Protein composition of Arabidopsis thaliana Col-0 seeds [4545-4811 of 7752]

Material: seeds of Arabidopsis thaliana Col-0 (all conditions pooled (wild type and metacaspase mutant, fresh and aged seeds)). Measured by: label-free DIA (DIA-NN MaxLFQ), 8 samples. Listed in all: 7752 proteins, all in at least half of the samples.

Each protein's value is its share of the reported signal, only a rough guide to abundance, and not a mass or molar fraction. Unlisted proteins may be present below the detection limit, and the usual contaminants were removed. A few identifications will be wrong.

4545. At5g18630 – Alpha/beta-Hydrolases superfamily protein [Q6DBI3] | 9.5 ppm
4546. At1g18250 – Thaumatin-like protein [P50699] | 9.5 ppm
4547. ELP4 – Elongator complex protein 4 [Q9C778] | 9.5 ppm
4548. At1g29320 – Transducin/WD40 repeat-like superfamily protein [A0A1P8AW47] | 9.5 ppm
4549. F22G10.1 – K+-H+ exchange-like protein [Q9C8N0] | 9.5 ppm
4550. BCAT3 – Branched-chain-amino-acid aminotransferase 3, chloroplastic [Q9M401] | 9.5 ppm
4551. AAE16 – Probable acyl-activating enzyme 16, chloroplastic [Q9LK39] | 9.5 ppm
4552. At4g22990 – SPX domain-containing membrane protein At4g22990 [Q93ZQ5] | 9.5 ppm
4553. HIPP05 – Heavy metal-associated isoprenylated plant protein 5 [Q9SJL2] | 9.5 ppm
4554. AT5G42660.1 – AT5g42660/MJB21_3 [Q93Z91] | 9.5 ppm
4555. At5g26110 – non-specific serine/threonine protein kinase [Q94K14] | 9.5 ppm
4556. At5g66550 – Maf-like protein [A0A1P8BDL4] | 9.5 ppm
4557. RABC2B – Ras-related protein RABC2b [Q9SF92] | 9.5 ppm
4558. AGD7 – ADP-ribosylation factor GTPase-activating protein AGD7 [O80925] | 9.5 ppm
4559. At3g60450 – Phosphoglycerate mutase family protein [A0A1I9LN21] | 9.5 ppm
4560. At5g07910 – Leucine-rich repeat (LRR) family protein [Q8RWI2] | 9.5 ppm
4561. At1g79260 – Peroxynitrite isomerase Rv2717c [O64527] | 9.5 ppm
4562. DECOY – Decoy [F4HW90] | 9.5 ppm
4563. TOP1A – DNA topoisomerase 1 alpha [P30181] | 9.5 ppm
4564. PUB13 – U-box domain-containing protein 13 [Q9SNC6] | 9.5 ppm
4565. PMAT2 – Phenolic glucoside malonyltransferase 2 [Q9LRQ8] | 9.5 ppm
4566. At4g39880 – Large ribosomal subunit protein uL23m [Q9SMR5] | 9.5 ppm
4567. EMB1129 – Small ribosomal subunit protein uS17c [Q9XIA6] | 9.5 ppm
4568. PUX1 – Plant UBX domain-containing protein 1 [Q9LK22] | 9.5 ppm
4569. MBD11 – Methyl-CpG-binding domain-containing protein 11 [Q9LW00] | 9.4 ppm
4570. T32M21_200 – AT5g04600/T32M21_200 [Q9LZ65] | 9.4 ppm
4571. PEX1 – Peroxisomal ATPase PEX1 [Q9FNP1] | 9.4 ppm
4572. PUB14 – U-box domain-containing protein 14 [Q8VZ40] | 9.4 ppm, found in 7 of 8
4573. GGT2 – Glutathione hydrolase 2 [Q680I5] | 9.4 ppm
4574. KEA2 – K(+) efflux antiporter 2, chloroplastic [O65272] | 9.4 ppm
4575. At2g44760 – Dihydroorotate dehydrogenase (DUF3598) [F4IV18] | 9.4 ppm
4576. At5g45170 – At5g45170 [Q6NMA9] | 9.4 ppm
4577. FTSH3 – ATP-dependent zinc metalloprotease FTSH 3, mitochondrial [Q84WU8] | 9.4 ppm
4578. OS9 – Protein OS-9 homolog [Q8GWH3] | 9.4 ppm
4579. THA1 – Low-specificity L-threonine aldolase 1 [Q8RXU4] | 9.4 ppm
4580. IMP4 – Putative U3 small nucleolar ribonucleoprotein [Q9S826] | 9.4 ppm
4581. PYL5 – Abscisic acid receptor PYL5 [Q9FLB1] | 9.4 ppm
4582. At1g16860 – Uncharacterized membrane protein At1g16860 [Q9FZ45] | 9.4 ppm
4583. At2g15860 – BAT2 domain protein [Q8L4R9] | 9.4 ppm
4584. END1 – Bifunctional inhibitor/lipid-transfer protein/seed storage 2S albumin superfamily protein [Q9LQN1] | 9.4 ppm
4585. MQN23.20 – Transmembrane protein [Q9FJP0] | 9.4 ppm
4586. PME44 – Probable pectinesterase/pectinesterase inhibitor 44 [Q9SMY7] | 9.4 ppm
4587. At1g27430 – GYF domain-containing protein [F4HSW8] | 9.4 ppm
4588. BIO3-BIO1 – Bifunctional dethiobiotin synthetase/7,8-diamino-pelargonic acid aminotransferase, mitochondrial [B0F481] | 9.4 ppm
4589. At1g10490 – RNA cytidine acetyltransferase 1 [Q9XIK4] | 9.4 ppm
4590. MGL – Methionine gamma-lyase [Q9SGU9] | 9.4 ppm
4591. DL4720W – At4g17370 [Q66GR2] | 9.4 ppm
4592. BSK5 – Serine/threonine-protein kinase BSK5 [Q9FIL1] | 9.4 ppm
4593. At1g77540 – Acetyltransferase At1g77540 [Q9CAQ2] | 9.4 ppm
4594. VPS41 – Vacuolar protein sorting-associated protein 41 homolog [P93043] | 9.4 ppm
4595. At1g77260 – Probable methyltransferase PMT10 [Q94KE1] | 9.4 ppm
4596. PP7 – Serine/threonine-protein phosphatase 7 [Q9FN02] | 9.4 ppm
4597. RKF3 – Probable LRR receptor-like serine/threonine-protein kinase RKF3 [P93050] | 9.3 ppm
4598. AAE18 – Probable acyl-activating enzyme 18, peroxisomal [Q84P17] | 9.3 ppm
4599. At1g65220 – ARM repeat superfamily protein [Q93ZY6] | 9.3 ppm
4600. CBSDUF1 – DUF21 domain-containing protein At4g14240 [Q67XQ0] | 9.3 ppm
4601. CBE1 – Chorismate synthase [Q56YP1] | 9.3 ppm
4602. CASP – Protein CASP [Q9LS42] | 9.3 ppm
4603. UGT71C5 – UDP-glycosyltransferase 71C5 [Q9FE68] | 9.3 ppm
4604. AIPP3 – ASI1-immunoprecipitated protein 3 [Q8RXT5] | 9.3 ppm
4605. HDA6 – Histone deacetylase 6 [Q9FML2] | 9.3 ppm
4606. TFCE – Tubulin-folding cofactor E [Q8GRL7] | 9.3 ppm
4607. MPK7 – Mitogen-activated protein kinase 7 [Q39027] | 9.3 ppm
4608. At1g03440 – Leucine-rich repeat (LRR) family protein [F4I0W7] | 9.3 ppm
4609. HIL1 – Triglyceride lipase [A0A1P8B413] | 9.3 ppm
4610. At2g34310 – Uncharacterized protein [A0A1P8AXX8] | 9.3 ppm
4611. SYP52 – Syntaxin-52 [Q94KK7] | 9.3 ppm
4612. HOS15 – WD40 repeat-containing protein HOS15 [Q9FN19] | 9.2 ppm
4613. RNS3 – Ribonuclease 3 [P42815] | 9.2 ppm
4614. AGD12 – ADP-ribosylation factor GTPase-activating protein AGD12 [Q9FVJ3] | 9.2 ppm
4615. MAMYB – Transcription factor MAMYB [Q9ASQ2] | 9.2 ppm
4616. PSL4 – Glucosidase 2 subunit beta [Q9FM96] | 9.2 ppm
4617. VPS26C – Vacuolar protein sorting-associated protein 26C [F4HYH6] | 9.2 ppm
4618. At1g27090 – Glycine-rich protein [Q9LFX8] | 9.2 ppm
4619. PREP2 – Presequence protease 2, chloroplastic/mitochondrial [Q8VY06] | 9.2 ppm
4620. TIC62 – Protein TIC 62, chloroplastic [Q8H0U5] | 9.2 ppm
4621. TRAPPC4 – Trafficking protein particle complex subunit [Q9LZ97] | 9.2 ppm
4622. BAG1 – BAG family molecular chaperone regulator 8, chloroplastic [Q9LIB3] | 9.2 ppm
4623. MTR4 – DExH-box ATP-dependent RNA helicase DExH9 [Q9XIF2] | 9.2 ppm
4624. At3g09250 – Nuclear transport factor 2 (NTF2) family protein [A0A178VFU5] | 9.2 ppm
4625. At1g78850 – EP1-like glycoprotein 3 [Q9ZVA4] | 9.2 ppm
4626. DL3040W – protein-histidine N-methyltransferase [Q8VY62] | 9.2 ppm
4627. At2g26470 – At2g26470 [Q8GZ60] | 9.2 ppm
4628. ARS1 – Protein ABA AND ROS SENSITIVE 1 [Q9M8S7] | 9.2 ppm
4629. XYN5 – Endo-1,4-beta-xylanase 5 [A0A1P8B8F8] | 9.2 ppm
4630. T26J12.3 – At1g23205 [O49297] | 9.2 ppm
4631. HIS1-3 – Histone H1 [P94109] | 9.1 ppm, found in 7 of 8
4632. MJK13.11 – AT3g15450/MJK13_11 [Q9LE80] | 9.1 ppm
4633. At1g32410 – Vacuolar protein sorting-associated protein 55 homolog [Q9AST6] | 9.1 ppm
4634. At3g03570 – Signal transducer, putative (DUF3550/UPF0682) [F4J153] | 9.1 ppm
4635. GRP23 – Pentatricopeptide repeat-containing protein At1g10270 [Q9SY69] | 9.1 ppm
4636. ABC1 – Protein ABC transporter 1, mitochondrial [Q9SBB2] | 9.1 ppm
4637. XPD – General transcription and DNA repair factor IIH helicase subunit XPD [Q8W4M7] | 9.1 ppm
4638. At1g64880 – At1g64880 [Q6GKU7] | 9.1 ppm
4639. PVA42 – Vesicle-associated protein 4-2 [Q8VYN2] | 9.1 ppm
4640. At4g20930 – Probable 3-hydroxyisobutyrate dehydrogenase, mitochondrial [Q9SUC0] | 9.1 ppm
4641. MTG10.16 – Post-GPI attachment to proteins factor 3 [F4K556] | 9.1 ppm
4642. At5g10740 – Probable protein phosphatase 2C 69 [Q8LAY8] | 9.1 ppm
4643. At3g07690 – Glycerol-3-phosphate dehydrogenase [NAD(+)] At3g07690, cytosolic [Q9S785] | 9.1 ppm
4644. GER3 – Germin-like protein subfamily 3 member 3 [P94072] | 9.1 ppm, found in 5 of 8
4645. At5g67150 – Anthranilate N-hydroxycinnamoyl/benzoyltransferase-like protein [Q9FH98] | 9.1 ppm
4646. DF1 – Trihelix transcription factor DF1 [Q9C6K3] | 9.1 ppm
4647. HCS1 – Biotin--protein ligase 1, chloroplastic [Q9SL92] | 9.1 ppm
4648. NAD-ME1 – NAD-dependent malic enzyme 1, mitochondrial [Q9SIU0] | 9.1 ppm
4649. FGT1 – Protein FORGETTER 1 [F4IF36] | 9.1 ppm
4650. At5g14680 – Adenine nucleotide alpha hydrolases-like superfamily protein [Q9LYJ2] | 9.1 ppm
4651. ELC – Protein ELC [Q9LHG8] | 9.1 ppm
4652. COI1 – Coronatine-insensitive protein 1 [O04197] | 9.1 ppm
4653. LFR – Armadillo repeat-containing protein LFR [Q9LS90] | 9.1 ppm
4654. LIGB – Extradiol ring-cleavage dioxygenase [Q949R4] | 9.1 ppm
4655. At1g28030 – 2-oxoglutarate (2OG) and Fe(II)-dependent oxygenase superfamily protein [Q9C7F0] | 9.1 ppm
4656. GB1 – Guanine nucleotide-binding protein subunit beta [P49177] | 9.1 ppm
4657. VPS36 – Vacuolar protein sorting-associated protein 36 [Q9FF81] | 9.1 ppm
4658. At3g53390 – Transducin/WD40 repeat-like superfamily protein [F4JAE0] | 9.1 ppm
4659. BUB3.1 – Mitotic checkpoint protein BUB3.1 [Q9LJN8] | 9.1 ppm
4660. At3g28980 – Mediator of RNA polymerase II transcription subunit-like protein, putative (DUF1216) [Q9MBG7] | 9 ppm, found in 5 of 8
4661. At1g25520 – GDT1-like protein 4 [Q9C6M1] | 9 ppm
4662. ZCW7 – ZCW7 [Q9SLT8] | 9 ppm
4663. ALPHA-ADR – AP-2 complex subunit alpha-1 [Q8LPL6] | 9 ppm
4664. HLP – Large ribosomal subunit protein uL14mz [Q93Z17] | 9 ppm
4665. PFD1 – Prefoldin subunit 1 [Q94AF7] | 9 ppm
4666. At1g35220 – FAM91 carboxy-terminus protein [A0A1P8ARV9] | 9 ppm
4667. IMB4 – ARM repeat superfamily protein [Q8W498] | 9 ppm
4668. NDT2 – Nicotinamide adenine dinucleotide transporter 2, mitochondrial [Q8RWA5] | 9 ppm
4669. ISA2 – Isoamylase 2, chloroplastic [Q8L735] | 9 ppm
4670. At5g25520 – SPOC domain / Transcription elongation factor S-II protein [F4JWU1] | 9 ppm
4671. APY1 – Apyrase 1 [Q9SQG2] | 9 ppm
4672. NAT8 – Nucleobase-ascorbate transporter 8 [Q8VZQ5] | 9 ppm
4673. At5g42250 – Alcohol dehydrogenase-like 7 [Q9FH04] | 9 ppm
4674. ATL24 – NEP1-interacting protein-like 2 [Q8LBA0] | 9 ppm
4675. MOR1 – Protein MOR1 [Q94FN2] | 9 ppm
4676. MFS1 – Major facilitator superfamily protein [Q9SW40] | 9 ppm
4677. ELF9 – At5g16260 [Q9LF02] | 9 ppm
4678. IAN9 – Immune-associated nucleotide-binding protein 9 [F4HT21] | 9 ppm
4679. PVA43 – Vesicle-associated protein 4-3 [Q8LPQ7] | 9 ppm
4680. RPL7A – Large ribosomal subunit protein uL30z [Q9SAI5] | 9 ppm
4681. At3g45620 – Transducin/WD40 repeat-like superfamily protein [F4J6P6] | 9 ppm
4682. MEBL – Membrane protein of ER body-like protein [Q8LPT3] | 8.9 ppm
4683. GC1 – Golgin candidate 1 [Q8S8N9] | 8.9 ppm
4684. TMN4 – Transmembrane 9 superfamily member 4 [Q9FHT4] | 8.9 ppm
4685. PUB41 – U-box domain-containing protein 41 [Q0WUF6] | 8.9 ppm
4686. MSI3 – WD-40 repeat-containing protein MSI3 [O22469] | 8.9 ppm
4687. TRM11 – tRNA (guanine(10)-N(2))-methyltransferase [Q9LIN4] | 8.9 ppm
4688. MUB3 – Membrane-anchored ubiquitin-fold protein 3 [Q9SW27] | 8.9 ppm
4689. BSK3 – Serine/threonine-protein kinase BSK3 [Q8W4L3] | 8.9 ppm
4690. At2g38610 – KH domain-containing protein At2g38610 [Q9ZVI3] | 8.9 ppm, found in 7 of 8
4691. CKX5 – Cytokinin dehydrogenase 5 [Q67YU0] | 8.9 ppm
4692. SQD1 – UDP-sulfoquinovose synthase, chloroplastic [O48917] | 8.9 ppm
4693. PDPK2 – 3-phosphoinositide-dependent protein kinase 2 [Q4V3C8] | 8.9 ppm
4694. OVA3 – Glutamate--tRNA ligase, chloroplastic/mitochondrial [Q9FEA2] | 8.9 ppm
4695. SQS1 – Squalene synthase 1 [P53799] | 8.9 ppm
4696. At3g04480 – Diphthine--ammonia ligase [F4J3Q1] | 8.8 ppm
4697. TRM7B – Putative rRNA methyltransferase [F4JTD2] | 8.8 ppm
4698. G3BP-LIKE – Nuclear transport factor 2 (NTF2) family protein with RNA binding (RRM-RBD-RNP motifs) domain-containing protein [Q84JH2] | 8.8 ppm
4699. ACLA-2 – ATP-citrate synthase alpha chain protein 2 [O22718] | 8.8 ppm
4700. TIC100 – Protein TIC 100 [Q8LPR8] | 8.8 ppm
4701. At5g15980 – Small ribosomal subunit protein mS81 (rPPR8) [Q8LPF1] | 8.8 ppm
4702. PSP – Phosphoserine phosphatase, chloroplastic [O82796] | 8.8 ppm
4703. At3g27230 – At3g27230 [Q9LK30] | 8.8 ppm
4704. IP5P15 – Type II inositol polyphosphate 5-phosphatase 15 [Q84W55] | 8.8 ppm
4705. RPA1A – Replication protein A 70 kDa DNA-binding subunit A [Q9SKI4] | 8.8 ppm
4706. At1g78800 – Alpha-1,3/1,6-mannosyltransferase ALG2 [F4IBV4] | 8.8 ppm
4707. CID3 – Polyadenylate-binding protein-interacting protein 3 [Q8L793] | 8.8 ppm
4708. LRX6 – Leucine-rich repeat extensin-like protein 6 [Q9LUI1] | 8.8 ppm, found in 7 of 8
4709. VPS60-2 – Vacuolar protein sorting-associated protein 60.2 [Q9FMC5] | 8.8 ppm
4710. PP16-1 – 16 kDa phloem protein 1 [Q9M2T2] | 8.8 ppm
4711. CYS2 – Cysteine proteinase inhibitor 2 [Q8L5T9] | 8.8 ppm
4712. At4g03140 – NAD(P)-binding Rossmann-fold superfamily protein [F4JI53] | 8.8 ppm
4713. STP4 – Sugar transport protein 4 [Q39228] | 8.8 ppm
4714. SHH2 – Protein SAWADEE HOMEODOMAIN HOMOLOG 2 [Q8RWJ7] | 8.8 ppm
4715. PME17 – Probable pectinesterase/pectinesterase inhibitor 17 [O22149] | 8.8 ppm
4716. At1g65030 – At1g65030 [Q5XEV4] | 8.8 ppm
4717. At1g09390 – GDSL esterase/lipase At1g09390 [O80522] | 8.8 ppm
4718. FAE1 – 3-ketoacyl-CoA synthase 18 [Q38860] | 8.8 ppm, found in 7 of 8
4719. At2g31725 – Expressed protein [Q8RV68] | 8.8 ppm
4720. MCD1 – Protein MULTIPLE CHLOROPLAST DIVISION SITE 1 [Q8GWA7] | 8.8 ppm
4721. TRA1B – Phosphotransferases/inositol or phosphatidylinositol kinase [F4JPL2] | 8.7 ppm
4722. FTSH1 – ATP-dependent zinc metalloprotease FTSH 1, chloroplastic [Q39102] | 8.7 ppm
4723. CDI – Protein CDI [Q9XIP8] | 8.7 ppm
4724. LCV2 – Protein LIKE COV 2 [Q9C8C1] | 8.7 ppm
4725. AHP3 – Histidine-containing phosphotransfer protein 3 [Q9SAZ5] | 8.7 ppm, found in 7 of 8
4726. AAK6 – Adenylate kinase isoenzyme 6 homolog [Q9FJI1] | 8.7 ppm
4727. LCMT1 – Leucine carboxyl methyltransferase 1 homolog [Q8VY08] | 8.7 ppm
4728. At5g18550 – Zinc finger CCCH domain-containing protein 58 [Q6NPN3] | 8.7 ppm
4729. TRM9 – tRNA (carboxymethyluridine(34)-5-O)-methyltransferase [Q94A09] | 8.7 ppm
4730. At1g48970 – Translation initiation factor eIF2B subunit delta [F4I048] | 8.7 ppm
4731. PAF2 – Proteasome subunit alpha type-1-B [O23712] | 8.7 ppm, found in 7 of 8
4732. HCC1 – Protein SCO1 homolog 1, mitochondrial [Q8VYP0] | 8.7 ppm
4733. ATR2 – NADPH--cytochrome P450 reductase 2 [Q9SUM3] | 8.7 ppm
4734. GPX5 – Probable glutathione peroxidase 5 [Q9LYB4] | 8.7 ppm
4735. At3g19740 – P-loop containing nucleoside triphosphate hydrolases superfamily protein [F4JCC9] | 8.7 ppm
4736. PRMT10 – Protein arginine N-methyltransferase PRMT10 [Q9MAT5] | 8.7 ppm
4737. PPX1 – Serine/threonine-protein phosphatase PP-X isozyme 1 [P48529] | 8.7 ppm
4738. At4g10955 – GDSL esterase/lipase At4g10955 [Q680C0] | 8.7 ppm
4739. RNR2A – Ribonucleoside-diphosphate reductase small chain A [P50651] | 8.7 ppm
4740. SAFE1 – Rubisco methyltransferase family protein [Q8VZB5] | 8.7 ppm
4741. MRF2 – MA3 DOMAIN-CONTAINING TRANSLATION REGULATORY FACTOR 2 [O80548] | 8.7 ppm
4742. THO7B – THO complex subunit 7B [Q9M8T6] | 8.7 ppm
4743. DEGP5 – Protease Do-like 5, chloroplastic [Q9SEL7] | 8.7 ppm
4744. ABCC2 – ABC transporter C family member 2 [Q42093] | 8.7 ppm
4745. DGAT2 – Diacylglycerol O-acyltransferase 2 [Q9ASU1] | 8.7 ppm
4746. MOS11 – Protein MODIFIER OF SNC1 11 [Q9LZ08] | 8.7 ppm
4747. MUSE7 – 28 kDa heat/acid-stable phosphoprotein-like protein [Q9FNM0] | 8.6 ppm
4748. At1g22660 – Polynucleotide adenylyltransferase family protein [A0A1P8AU61] | 8.6 ppm
4749. INVB – Probable alkaline/neutral invertase B [Q9SW48] | 8.6 ppm
4750. MJE7.7 – FAD-dependent oxidoreductase domain-containing protein 1 [F4K1P8] | 8.6 ppm
4751. At5g56140 – KH domain-containing protein At5g56140 [Q9FKT4] | 8.6 ppm
4752. ATG16 – Autophagy-related protein 16 [Q6NNP0] | 8.6 ppm
4753. BRR2B – DExH-box ATP-dependent RNA helicase DExH13 [O48534] | 8.6 ppm
4754. At5g35200 – Putative clathrin assembly protein At5g35200 [Q9LHS0] | 8.6 ppm
4755. NUP88 – Nuclear pore complex protein NUP88 [Q9FFK6] | 8.6 ppm
4756. PHT4;4 – Ascorbate transporter, chloroplastic [Q8GX78] | 8.6 ppm
4757. TRX2 – Thioredoxin H2 [Q38879] | 8.6 ppm
4758. MNS2 – Mannosyl-oligosaccharide 1,2-alpha-mannosidase MNS2 [Q8H116] | 8.6 ppm
4759. At5g51130 – Probable RNA methyltransferase At5g51130 [Q6NPC9] | 8.6 ppm
4760. CSP41A – Chloroplast stem-loop binding protein of 41 kDa a, chloroplastic [Q9LYA9] | 8.6 ppm
4761. IYO – Transcriptional elongation regulator MINIYO [Q8GYU3] | 8.6 ppm
4762. DAAR2 – Phenazine biosynthesis PhzC/PhzF protein [F4JHW1] | 8.6 ppm
4763. At4g27020 – AT4g27020/F10M23_360 [Q9SZ41] | 8.6 ppm
4764. At4g00585 – Transmembrane protein [Q8VZT9] | 8.6 ppm
4765. PME1 – Pectinesterase 1 [Q43867] | 8.6 ppm
4766. WHY2 – Single-stranded DNA-binding protein WHY2, mitochondrial [Q8VYF7] | 8.6 ppm
4767. At4g24780 – Probable pectate lyase 18 [Q9C5M8] | 8.6 ppm, found in 7 of 8
4768. PLDALPHA2 – Phospholipase D alpha 2 [Q9SSQ9] | 8.6 ppm, found in 7 of 8
4769. GSTF5 – Glutathione S-transferase F5 [Q9SRY6] | 8.6 ppm
4770. WRKY4 – Probable WRKY transcription factor 4 [Q9XI90] | 8.6 ppm
4771. XCT – Protein XAP5 CIRCADIAN TIMEKEEPER [Q8H110] | 8.5 ppm
4772. DRT111 – DNA-damage-repair/toleration protein 111 [P42698] | 8.5 ppm
4773. RH3 – DEAD-box ATP-dependent RNA helicase 3, chloroplastic [Q8L7S8] | 8.5 ppm
4774. T1G12.2 – Metal-dependent protein hydrolase [Q9SG17] | 8.5 ppm
4775. PRXIIC – Peroxiredoxin-2C [Q9SRZ4] | 8.5 ppm
4776. BGAL7 – Beta-galactosidase 7 [Q9SCV5] | 8.5 ppm
4777. At1g08210 – Eukaryotic aspartyl protease family protein [A0A1P8AM85] | 8.5 ppm
4778. F24M12.40 – soluble epoxide hydrolase [Q9SD45] | 8.5 ppm
4779. MMI9.18 – Plant invertase/pectin methylesterase inhibitor superfamily protein [Q9LVA4] | 8.5 ppm
4780. SPP3A – Probable sucrose-phosphatase 3a [Q93WU4] | 8.5 ppm
4781. At1g23280 – Protein MAK16 homolog [F4I4Q1] | 8.5 ppm
4782. LOH1 – Ceramide synthase LOH1 [Q9LDF2] | 8.5 ppm
4783. At1g76590 – At1g76590 [Q2HIW3] | 8.5 ppm
4784. At4g35240 – DNA-directed RNA polymerase subunit beta, putative (DUF630 and DUF632) [A0A1P8B479] | 8.5 ppm
4785. RIBA1 – Bifunctional riboflavin biosynthesis protein RIBA 1, chloroplastic [P47924] | 8.5 ppm
4786. CLPD – Chaperone protein ClpD, chloroplastic [P42762] | 8.5 ppm
4787. ARPC2A – Actin-related protein 2/3 complex subunit 2A [Q8LGI3] | 8.5 ppm
4788. AP22.7 – AT4G37190 protein [B9DFJ9] | 8.5 ppm
4789. At4g10360 – AT4G10360 protein [Q93ZA9] | 8.5 ppm
4790. At4g23930 – Late embryogenesis abundant (LEA) hydroxyproline-rich glycoprotein family [F4JPE5] | 8.5 ppm
4791. At2g23110 – At2g23110 [O64820] | 8.5 ppm
4792. RPT5B – 26S proteasome regulatory subunit 6A homolog B [O04019] | 8.5 ppm
4793. SAT32 – Interferon-related developmental regulator family protein / IFRD protein family [F4HUS5] | 8.5 ppm
4794. F11F8_15 – FAD/NAD(P)-binding oxidoreductase family protein [Q9SF45] | 8.5 ppm
4795. At2g37230 – Large ribosomal subunit protein mL102 (rPPR5) [Q9ZUU3] | 8.5 ppm
4796. RS2Z32 – Serine/arginine-rich splicing factor RS2Z32 [Q9FYB7] | 8.5 ppm
4797. TEB – Protein TEEBE [O22940] | 8.5 ppm
4798. MSRB6 – Peptide methionine sulfoxide reductase B6 [Q8GWF4] | 8.5 ppm
4799. VPS39 – Vacuolar sorting protein 39 [Q8L5Y0] | 8.5 ppm
4800. AXS2 – UDP-D-apiose/UDP-D-xylose synthase 2 [Q9SGE0] | 8.4 ppm
4801. DMP1 – Protein DMP1 [Q9LVF4] | 8.4 ppm
4802. RLP4 – Receptor-like protein 4 [F4HWL3] | 8.4 ppm
4803. At1g29840 – Alpha/beta-Hydrolases superfamily protein [F4I353] | 8.4 ppm
4804. TPS15 – Terpenoid synthase 15 [Q9LS76] | 8.4 ppm
4805. RAP2-9 – Ethylene-responsive transcription factor RAP2-9 [Q8W3M3] | 8.4 ppm
4806. MAP1B – Methionine aminopeptidase 1B, chloroplastic [Q9FV52] | 8.4 ppm
4807. At5g18200 – ADP-glucose phosphorylase [Q9FK51] | 8.4 ppm
4808. CBSDUF6 – DUF21 domain-containing protein At4g33700 [Q8VZI2] | 8.4 ppm
4809. At1g70180 – At1g70180 [Q8VZ94] | 8.4 ppm
4810. BCAT2 – Branched-chain-amino-acid aminotransferase 2, chloroplastic [Q9M439] | 8.4 ppm
4811. NPC4 – Non-specific phospholipase C4 [Q9SRQ7] | 8.4 ppm